# Bmcp, Mitochondrial uncoupling protein Bmcp in Drosophila melanogaster

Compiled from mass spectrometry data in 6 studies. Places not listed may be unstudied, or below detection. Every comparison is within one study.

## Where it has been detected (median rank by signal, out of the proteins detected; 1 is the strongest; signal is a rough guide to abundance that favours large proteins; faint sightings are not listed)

- head — no. 3200 of 5800 (2 studies, 2800 to 3600)
- prepupa — no. 4000 of 6900 (1 study)

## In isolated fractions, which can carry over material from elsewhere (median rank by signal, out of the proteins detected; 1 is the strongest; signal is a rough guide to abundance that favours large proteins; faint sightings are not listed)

- Kc167 cells, nucleus — no. 590 of 3600 (1 study)

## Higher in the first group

- fat body of third instar Drosophila melanogaster larvae | POLγ exonuclease-deficient mtDNA mutator vs tamas wild-type control | 1.6× (n=4)

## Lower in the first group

- dissected guts of adult female Drosophila melanogaster | P. entomophila infection (16 h) vs uninfected | 1.7× (n=5)